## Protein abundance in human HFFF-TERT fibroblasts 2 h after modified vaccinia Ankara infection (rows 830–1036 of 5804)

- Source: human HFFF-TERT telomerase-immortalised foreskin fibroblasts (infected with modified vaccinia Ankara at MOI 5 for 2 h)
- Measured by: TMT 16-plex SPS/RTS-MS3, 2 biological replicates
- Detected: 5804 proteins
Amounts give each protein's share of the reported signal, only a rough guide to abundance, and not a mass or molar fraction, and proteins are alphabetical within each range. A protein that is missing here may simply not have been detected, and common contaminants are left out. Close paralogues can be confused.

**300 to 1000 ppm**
symbol,protein name,matched species
AP2A2,AP-2 complex subunit alpha-2,Homo sapiens
ATP6V1A,V-type proton ATPase catalytic subunit A,Homo sapiens
CDV3,Protein CDV3 homolog,Homo sapiens
DAB2,Disabled homolog 2,Homo sapiens
EPHA2,Ephrin type-A receptor 2,Homo sapiens
ERAP2,Endoplasmic reticulum aminopeptidase 2,Homo sapiens
GOLGA3,Golgin subfamily A member 3,Homo sapiens
LARP1,La-related protein 1,Homo sapiens
LTA4H,Leukotriene A-4 hydrolase,Homo sapiens
MVA046,Protein F16,Vaccinia virus
PALM2AKAP2,PALM2-AKAP2 fusion protein,Homo sapiens
PAPSS2,Bifunctional 3'-phosphoadenosine 5'-phosphosulfate synthase 2,Homo sapiens
PPID,Peptidyl-prolyl cis-trans isomerase D,Homo sapiens
PPP1R12A,Protein phosphatase 1 regulatory subunit 12A,Homo sapiens
PTBP1,Polypyrimidine tract-binding protein 1,Homo sapiens
RAP1GDS1,Rap1 GTPase-GDP dissociation stimulator 1,Homo sapiens
SNX5,Sorting nexin-5,Homo sapiens
TCOF1,Treacle protein,Homo sapiens
THRAP3,Thyroid hormone receptor-associated protein 3,Homo sapiens
TMED10,Transmembrane emp24 domain-containing protein 10,Homo sapiens
TOP2A,DNA topoisomerase 2-alpha,Homo sapiens

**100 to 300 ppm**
symbol,description,organism
ABCF1,ATP-binding cassette sub-family F member 1,Homo sapiens
ACACA,Acetyl-CoA carboxylase 1,Homo sapiens
ACAM3000_MVA_052,Protein E5,Vaccinia virus
ACOT9,"Acyl-coenzyme A thioesterase 9, mitochondrial",Homo sapiens
ADSL,Adenylosuccinate lyase,Homo sapiens
APEH,Acylamino-acid-releasing enzyme,Homo sapiens
APPL2,DCC-interacting protein 13-beta,Homo sapiens
ARHGAP1,Rho GTPase-activating protein 1,Homo sapiens
ARHGAP35,Rho GTPase-activating protein 35,Homo sapiens
ARPC1B,Actin-related protein 2/3 complex subunit 1B,Homo sapiens
ARPC3,Actin-related protein 2/3 complex subunit 3,Homo sapiens
ASAP1,"Arf-GAP with SH3 domain, ANK repeat and PH domain-containing protein 1",Homo sapiens
ASCC3,Activating signal cointegrator 1 complex subunit 3,Homo sapiens
ATP2B4,Plasma membrane calcium-transporting ATPase 4,Homo sapiens
ATP5PB,"ATP synthase peripheral stalk subunit b, mitochondrial",Homo sapiens
BAG2,BAG family molecular chaperone regulator 2,Homo sapiens
BPNT1,"3'(2'),5'-bisphosphate nucleotidase 1",Homo sapiens
BZW2,eIF5-mimic protein 1,Homo sapiens
CAPNS1,Calpain small subunit 1,Homo sapiens
CAPZB,F-actin-capping protein subunit beta,Homo sapiens
CDC42,Cell division control protein 42 homolog,Homo sapiens
CDC5L,Cell division cycle 5-like protein,Homo sapiens
CDK1,Cyclin-dependent kinase 1,Homo sapiens
CDK5RAP3,CDK5 regulatory subunit-associated protein 3,Homo sapiens
CFL2,Cofilin-2,Homo sapiens
CHORDC1,Cysteine and histidine-rich domain-containing protein 1,Homo sapiens
CLTB,Clathrin light chain B,Homo sapiens
CMPK1,UMP-CMP kinase,Homo sapiens
CNP,"2',3'-cyclic-nucleotide 3'-phosphodiesterase",Homo sapiens
COMT,Catechol O-methyltransferase,Homo sapiens
COPS5,COP9 signalosome complex subunit 5,Homo sapiens
COX4I1,"Cytochrome c oxidase subunit 4 isoform 1, mitochondrial",Homo sapiens
CSTB,Cystatin-B,Homo sapiens
CUL1,Cullin-1,Homo sapiens
CYFIP1,Cytoplasmic FMR1-interacting protein 1,Homo sapiens
DDX18,ATP-dependent RNA helicase DDX18,Homo sapiens
DDX23,Probable ATP-dependent RNA helicase DDX23,Homo sapiens
DDX39A,ATP-dependent RNA helicase DDX39A,Homo sapiens
DDX6,Probable ATP-dependent RNA helicase DDX6,Homo sapiens
DECR1,"2,4-dienoyl-CoA reductase [(3E)-enoyl-CoA-producing], mitochondrial",Homo sapiens
DNAJB1,DnaJ homolog subfamily B member 1,Homo sapiens
DYNC1I2,Cytoplasmic dynein 1 intermediate chain 2,Homo sapiens
EIF3G,Eukaryotic translation initiation factor 3 subunit G,Homo sapiens
EIF3H,Eukaryotic translation initiation factor 3 subunit H,Homo sapiens
ELAVL1,ELAV-like protein 1,Homo sapiens
ELOB,Elongin-B,Homo sapiens
EPS15,Epidermal growth factor receptor substrate 15,Homo sapiens
EPS15L1,Epidermal growth factor receptor substrate 15-like 1,Homo sapiens
ERP44,Endoplasmic reticulum resident protein 44,Homo sapiens
FBL,rRNA 2'-O-methyltransferase fibrillarin,Homo sapiens
FHIP2A,FHF complex subunit HOOK interacting protein 2A,Homo sapiens
FIS1,Mitochondrial fission 1 protein,Homo sapiens
FKBP7,Peptidyl-prolyl cis-trans isomerase FKBP7,Homo sapiens
FLOT1,Flotillin-1,Homo sapiens
FLOT2,Flotillin-2,Homo sapiens
FNDC3A,Fibronectin type-III domain-containing protein 3A,Homo sapiens
FXR1,RNA-binding protein FXR1,Homo sapiens
FYCO1,FYVE and coiled-coil domain-containing protein 1,Homo sapiens
GBF1,Golgi-specific brefeldin A-resistance guanine nucleotide exchange factor 1,Homo sapiens
GLG1,Golgi apparatus protein 1,Homo sapiens
GNAI2,Guanine nucleotide-binding protein G(i) subunit alpha-2,Homo sapiens
GOT1,"Aspartate aminotransferase, cytoplasmic",Homo sapiens
GPNMB,Transmembrane glycoprotein NMB,Homo sapiens
GREM1,Gremlin-1,Homo sapiens
HEATR1,HEAT repeat-containing protein 1,Homo sapiens
HK2,Hexokinase-2,Homo sapiens
HMGA1,High mobility group protein HMG-I/HMG-Y,Homo sapiens
HNRNPH3,Heterogeneous nuclear ribonucleoprotein H3,Homo sapiens
IARS2,"Isoleucine--tRNA ligase, mitochondrial",Homo sapiens
IGF2BP1,Insulin-like growth factor 2 mRNA-binding protein 1,Homo sapiens
ILF2,Interleukin enhancer-binding factor 2,Homo sapiens
ITGA2,Integrin alpha-2,Homo sapiens
KIF11,Kinesin-like protein KIF11,Homo sapiens
KIF5A,Kinesin heavy chain isoform 5A,Homo sapiens
KIFBP,KIF-binding protein,Homo sapiens
KPNA1,Importin subunit alpha-5,Homo sapiens
KPNA2,Importin subunit alpha-1,Homo sapiens
LRPAP1,Alpha-2-macroglobulin receptor-associated protein,Homo sapiens
MAT2A,S-adenosylmethionine synthase isoform type-2,Homo sapiens
MLEC,Malectin,Homo sapiens
MPRIP,Myosin phosphatase Rho-interacting protein,Homo sapiens
MRE11,Double-strand break repair protein MRE11,Homo sapiens
MRPL12,Large ribosomal subunit protein bL12m,Homo sapiens
MTHFD1L,"Monofunctional C1-tetrahydrofolate synthase, mitochondrial",Homo sapiens
MTREX,Exosome RNA helicase MTR4,Homo sapiens
MVA008,Interleukin-18-binding protein,Vaccinia virus
MYDGF,Myeloid-derived growth factor,Homo sapiens
MYO1E,Unconventional myosin-Ie,Homo sapiens
NAA10,N-alpha-acetyltransferase 10,Homo sapiens
NACA,"Nascent polypeptide-associated complex subunit alpha, muscle-specific form",Homo sapiens
NAPA,Alpha-soluble NSF attachment protein,Homo sapiens
NAPG,Gamma-soluble NSF attachment protein,Homo sapiens
NAT10,RNA cytidine acetyltransferase,Homo sapiens
NCEH1,Neutral cholesterol ester hydrolase 1,Homo sapiens
NCKAP1,Nck-associated protein 1,Homo sapiens
NDUFS1,"NADH-ubiquinone oxidoreductase 75 kDa subunit, mitochondrial",Homo sapiens
NOP58,Nucleolar protein 58,Homo sapiens
NUP153,Nuclear pore complex protein Nup153,Homo sapiens
NUP54,Nucleoporin p54,Homo sapiens
NUTF2,Nuclear transport factor 2,Homo sapiens
OPG048,Ribonucleoside-diphosphate reductase small chain,Vaccinia virus
OPG056,Protein OPG056,Vaccinia virus
OPG133,Early transcription factor 82 kDa subunit,Vaccinia virus
OPG180,DNA ligase,Vaccinia virus
PACSIN2,Protein kinase C and casein kinase substrate in neurons protein 2,Homo sapiens
PAK2,Serine/threonine-protein kinase PAK 2,Homo sapiens
PALLD,Palladin,Homo sapiens
PCBP3,Poly(rC)-binding protein 3,Homo sapiens
PCMT1,Protein-L-isoaspartate(D-aspartate) O-methyltransferase,Homo sapiens
PDGFRB,Platelet-derived growth factor receptor beta,Homo sapiens
PDLIM5,PDZ and LIM domain protein 5,Homo sapiens
PEBP1,Phosphatidylethanolamine-binding protein 1,Homo sapiens
PFAS,Phosphoribosylformylglycinamidine synthase,Homo sapiens
PFN2,Profilin-2,Homo sapiens
PGK2,Phosphoglycerate kinase 2,Homo sapiens
PICALM,Phosphatidylinositol-binding clathrin assembly protein,Homo sapiens
PITRM1,"Presequence protease, mitochondrial",Homo sapiens
POTEF,POTE ankyrin domain family member F,Homo sapiens
PPIF,"Peptidyl-prolyl cis-trans isomerase F, mitochondrial",Homo sapiens
PREP,Prolyl endopeptidase,Homo sapiens
PRKAR2A,cAMP-dependent protein kinase type II-alpha regulatory subunit,Homo sapiens
PRPF31,U4/U6 small nuclear ribonucleoprotein Prp31,Homo sapiens
PRPF40A,Pre-mRNA-processing factor 40 homolog A,Homo sapiens
PSMB5,Proteasome subunit beta type-5,Homo sapiens
PSMD7,26S proteasome non-ATPase regulatory subunit 7,Homo sapiens
PSMD8,26S proteasome non-ATPase regulatory subunit 8,Homo sapiens
PTGES3,Prostaglandin E synthase 3,Homo sapiens
PTGR1,Prostaglandin reductase 1,Homo sapiens
RAB11B,Ras-related protein Rab-11B,Homo sapiens
RAB14,Ras-related protein Rab-14,Homo sapiens
RAB3GAP1,Rab3 GTPase-activating protein catalytic subunit,Homo sapiens
RAD50,DNA repair protein RAD50,Homo sapiens
RAP1A,Ras-related protein Rap-1A,Homo sapiens
RBM25,RNA-binding protein 25,Homo sapiens
RCN1,Reticulocalbin-1,Homo sapiens
RPA1,Replication protein A 70 kDa DNA-binding subunit,Homo sapiens
RPL27,Large ribosomal subunit protein eL27,Homo sapiens
RPL27A,Large ribosomal subunit protein uL15,Homo sapiens
RPS14,Small ribosomal subunit protein uS11,Homo sapiens
S100A13,Protein S100-A13,Homo sapiens
SARNP,SAP domain-containing ribonucleoprotein,Homo sapiens
SCIN,Scinderin,Homo sapiens
SEC23IP,SEC23-interacting protein,Homo sapiens
SEC24C,Protein transport protein Sec24C,Homo sapiens
SEC63,Translocation protein SEC63 homolog,Homo sapiens
SET,Protein SET,Homo sapiens
SGTA,Small glutamine-rich tetratricopeptide repeat-containing protein alpha,Homo sapiens
SH3BP4,SH3 domain-binding protein 4,Homo sapiens
SH3GL1,Endophilin-A2,Homo sapiens
SKP1,S-phase kinase-associated protein 1,Homo sapiens
SMARCA1,SWI/SNF-related matrix-associated actin-dependent regulator of chromatin subfamily A member 1,Homo sapiens
SMU1,WD40 repeat-containing protein SMU1,Homo sapiens
SNRPD3,Small nuclear ribonucleoprotein Sm D3,Homo sapiens
SNX1,Sorting nexin-1,Homo sapiens
SPATS2L,SPATS2-like protein,Homo sapiens
SQOR,"Sulfide:quinone oxidoreductase, mitochondrial",Homo sapiens
SQSTM1,Sequestosome-1,Homo sapiens
SRSF1,Serine/arginine-rich splicing factor 1,Homo sapiens
SRSF4,Serine/arginine-rich splicing factor 4,Homo sapiens
STAM,Signal transducing adapter molecule 1,Homo sapiens
STAU1,Double-stranded RNA-binding protein Staufen homolog 1,Homo sapiens
STOM,Stomatin,Homo sapiens
TFG,Protein TFG,Homo sapiens
THOP1,Thimet oligopeptidase,Homo sapiens
TIMM44,Mitochondrial import inner membrane translocase subunit TIM44,Homo sapiens
TMEM43,Transmembrane protein 43,Homo sapiens
TMOD3,Tropomodulin-3,Homo sapiens
TNC,Tenascin,Homo sapiens
TP53BP1,TP53-binding protein 1,Homo sapiens
TPD52L2,Tumor protein D54,Homo sapiens
TPM2,Tropomyosin beta chain,Homo sapiens
TPMT,Thiopurine S-methyltransferase,Homo sapiens
TWF2,Twinfilin-2,Homo sapiens
TXNDC12,Thioredoxin domain-containing protein 12,Homo sapiens
TXNDC17,Thioredoxin domain-containing protein 17,Homo sapiens
UBAP2L,Ubiquitin-associated protein 2-like,Homo sapiens
UBE2I,SUMO-conjugating enzyme UBC9,Homo sapiens
UBE2L3,Ubiquitin-conjugating enzyme E2 L3,Homo sapiens
UNC45A,Protein unc-45 homolog A,Homo sapiens
UQCRC2,"Cytochrome b-c1 complex subunit 2, mitochondrial",Homo sapiens
USP47,Ubiquitin carboxyl-terminal hydrolase 47,Homo sapiens
VITF3L,Intermediate transcription factor 3 large subunit,Vaccinia virus
VPS4B,Vacuolar protein sorting-associated protein 4B,Homo sapiens
XPNPEP1,Xaa-Pro aminopeptidase 1,Homo sapiens
XPOT,Exportin-T,Homo sapiens
YAP1,Transcriptional coactivator YAP1,Homo sapiens